FERM domain-containing protein 4B (Frmd4b), Mus musculus

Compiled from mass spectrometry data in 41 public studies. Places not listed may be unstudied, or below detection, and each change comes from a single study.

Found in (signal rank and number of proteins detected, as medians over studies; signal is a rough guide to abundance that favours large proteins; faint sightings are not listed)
- cardiomyocytes: #550 of 910 (1 study)
- splenic red pulp macrophages: #2000 of 6400 (1 study)
- frontal cortex: #1700 of 4200 (1 study)
- liver sinusoidal endothelial cells: #2400 of 6500 (1 study)
- cortical GFP-negative cells: #2400 of 4700 (1 study)
- Hepa 1-6 cells: #3500 of 7800 (1 study)
- spinal cord macrophages: #4100 of 8400 (1 study)
- microglia: #4200 of 7400 (3 studies, 2200 to 5000)
- bone marrow inflammatory monocytes: #4100 of 6700 (1 study)
- MIN6 cells: #4700 of 8300 (1 study)
- colon: #4900 of 8800 (1 study)
- bone marrow-derived macrophages: #4400 of 7000 (2 studies, 4100 to 4800)
- retina: #4600 of 7300 (1 study)
- neuroblastoma tumor: #5000 of 8200 (2 studies, 3900 to 6100)
- spleen: #4700 of 7300 (2 studies, 3600 to 5800)
- lung: #5000 of 7900 (4 studies, 2100 to 6000)
- hippocampal neurons: #5100 of 8000 (1 study)
- hepatoma cells: #5500 of 8600 (1 study)
- liver: #5500 of 8500 (2 studies, 3900 to 7000)
- colon epithelial cells: #5200 of 7700 (1 study)
- striatum: #5700 of 8800 (1 study)
- kidney: #6400 of 11000 (1 study)
- glomeruli: #6300 of 9700 (1 study)

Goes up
- wild-type C. rodentium-attached cells (6 dpi) vs uninfected [EpCAM+ colonic epithelial cells sorted from distal colon of C57BL/6 mice]: 2.2x (n=3)
- CRM12 C. rodentium-attached cells (6 dpi) vs uninfected [EpCAM+ colonic epithelial cells sorted from distal colon of C57BL/6 mice]: 2.3x (n=3)
- C. rodentium-attached vs non-attached cells, wild-type infection at 6 dpi [EpCAM+ colonic epithelial cells sorted from distal colon of C57BL/6 mice]: 1.6x (n=3)
- C. rodentium-attached vs non-attached cells, CRM12 infection at 6 dpi [EpCAM+ colonic epithelial cells sorted from distal colon of C57BL/6 mice]: 1.6x (n=3)
- 4 weeks vs 1 week of age [kidney of C57BL/6J mice]: 1.6x (n=10)
- ischemia-reperfusion injury vs sham, both on control diet [kidney of male mice]: 1.6x (n=3)
- hepatocyte Tsc1 knockout with RagA GTP vs wild type [livers of adult female mice after 24 h fasting]: 1.4x (n=4)

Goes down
- 6-AN/Cys@ZIF-8 (24 h) vs untreated [mouse Hepa1-6 hepatoma cells]: 2x (n=4)
- LPS (24 h) vs untreated, in wild type cells [immortalized adult-derived mouse microglial (IMG) cells]: 1.9x (n=3)
- Pam3CSK4 priming then transfected Kdo2-lipid A vs untreated [immortalized bone-marrow-derived macrophages from mice]: quantified only in Untreated (n=3)
- Pam3CSK4 priming then transfected lipid IVa vs untreated [immortalized bone-marrow-derived macrophages from mice]: quantified only in Untreated (n=3)
- bleomycin-induced fibrosis at day 28 vs healthy day 0 [lung tissue of mice]: 1.5x (n=4)
- APP NL-G-F knock-in vs wild type, 12 months old [CD11b-positive microglia isolated from cerebrum of mice]: 3.6x (n=3)
- 24 h 2D culture of primary hepatocytes vs whole liver [primary hepatocytes isolated from liver of adult male C57BL/6NTac mice and 2D-cultured vs liver of adult male C57BL/6NTac mice]: quantified only in Liver (n=8)

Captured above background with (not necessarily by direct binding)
- Advillin-Cre TurboID vs Cre-negative control, both given biotin water [streptavidin pull-downs from L3-L5 dorsal root ganglia of adult mice fed biotin water]: quantified only in TurboID neurons (n=8)

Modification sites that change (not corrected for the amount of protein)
- S676 phosphorylation (Q920B0): 1 h of epiblast-like cell induction vs untreated [mouse embryonic stem cells (E14TG2a) differentiated towards epiblast-like cells]: 2.2x lower (n=4)
- S676 phosphorylation (Q920B0): 24 h of epiblast-like cell induction vs untreated [mouse embryonic stem cells (E14TG2a) differentiated towards epiblast-like cells]: 8.7x lower (n=4)
- S676 phosphorylation (Q920B0): 72 h of epiblast-like cell induction vs untreated [mouse embryonic stem cells (E14TG2a) differentiated towards epiblast-like cells]: quantified only in 0 min (n=4)
- S695 phosphorylation (Q920B0): TrkC D240A;D242A knock-in vs wild type [cortex of 4-6 week-old mice]: 1.4x lower (n=4)